# Sdf2l1, Stromal cell-derived factor 2-like 1 in Rattus norvegicus [D4A9Y0]

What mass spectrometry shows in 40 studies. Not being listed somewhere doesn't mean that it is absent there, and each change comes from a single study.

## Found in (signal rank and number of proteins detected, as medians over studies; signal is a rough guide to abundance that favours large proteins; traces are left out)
* R28 cells  rank 460 of 4200 (1 study)
* INS-1E cells  rank 910 of 10000 (1 study)
* NR8383 cells  rank 840 of 6000 (1 study)
* submandibular gland  rank 900 of 4700 (1 study)
* prostate  rank 1000 of 3900 (1 study)
* bone marrow mesenchymal stromal cells  rank 1500 of 7300 (1 study)
* testis  rank 1200 of 4400 (2 studies, 1000 to 1500)
* spermatids  rank 1200 of 4200 (1 study)
* glomerulus  rank 1500 of 6200 (1 study)
* kidney tubules  rank 1500 of 5900 (1 study)
* blood  rank 770 of 1400 (1 study)
* spermatocytes  rank 1400 of 4300 (1 study)
* liver  rank 1400 of 3900 (6 studies, 1300 to 1500)
* cultured neuronal cells  rank 1800 of 6300 (1 study)
* thymus  rank 1600 of 3800 (1 study)
* atrial cardiomyocytes  rank 1700 of 4400 (1 study)
* primary hepatocytes  rank 1200 of 2200 (1 study)
* cardiomyocytes  rank 1800 of 4700 (2 studies, 980 to 2600)
* RCS cells  rank 1600 of 3400 (1 study)
* PC12 cells  rank 1900 of 3700 (2 studies, 1300 to 2500)
* INS-1 cells  rank 2500 of 5000 (1 study)
* kidney  rank 3100 of 7300 (3 studies, 2800 to 3300)
* lung  rank 3300 of 7600 (2 studies)
* oligodendrocyte precursor cells  rank 2200 of 3400 (1 study)
* astrocytes  rank 2300 of 3700 (1 study)
* neurointermediate lobe of pituitary  rank 3700 of 7400 (2 studies, 3500 to 3800)
* right atrium  rank 3400 of 5700 (1 study)
* brain  rank 3500 of 6100 (2 studies, 2000 to 5000)
* primitive heart tube  rank 4000 of 7100 (1 study)
* left atrium  rank 3600 of 5600 (1 study)
* heart primordium  rank 4200 of 7200 (1 study)
* heart  rank 4000 of 6500 (2 studies, 3400 to 4500)
* frontal cortex  rank 4400 of 6700 (1 study)

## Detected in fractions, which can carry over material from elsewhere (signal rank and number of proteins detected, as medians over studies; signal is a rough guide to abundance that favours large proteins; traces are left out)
* INS-1E cells, membranes  rank 540 of 9300 (1 study)
* INS-1E cells, nucleus  rank 740 of 9300 (1 study)
* liver, microsomes  rank 1100 of 5400 (1 study)

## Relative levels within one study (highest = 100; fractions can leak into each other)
* testis 100, kidney 23, lung 17
* angiotumoroids 100, microvascular fragment spheroids 54, tumor cell spheroids 37
* fractions of INS-1E cells: nucleus 100, membranes 98, whole 50, cytoplasm 2

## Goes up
* angiotumoroids of primary rat breast tumor cells co-cultured with adipose-derived microvascular fragments in low-attachment culture vs spheroids of primary rat breast tumor cells grown in low-attachment culture; angiotumoroid (tumor cells plus microvascular fragments) vs tumor cell spheroid: 2.4x (n=4)
* angiotumoroids of primary rat breast tumor cells co-cultured with adipose-derived microvascular fragments in low-attachment culture vs spheroids of rat adipose-derived microvascular fragments grown in low-attachment culture; angiotumoroid (tumor cells plus microvascular fragments) vs microvascular fragment spheroid: 1.8x (n=4)
* colonic epithelial cells isolated from male Wistar Munich rats; bile acid diet (1% w/w, 10 days) vs control diet: 1.4x (n=5)
* liver of adult female Wistar rats; pregnancy (day 18 of gestation) vs non-pregnant: 1.6x (n=7)
* lung tissue of rats; 24 h after oleic acid vs before treatment: 1.7x (n=3)

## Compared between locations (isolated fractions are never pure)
* Rattus norvegicus INS-1E cells; cytoplasm vs total lysate: 28x lower (n=3)
* Rattus norvegicus INS-1E cells; membrane fraction vs total lysate: 1.5x higher (n=3)
* Rattus norvegicus INS-1E cells; nucleus vs total lysate: 1.9x higher (n=3)
* Rattus norvegicus; testis vs kidney: 4.5x higher (n=4)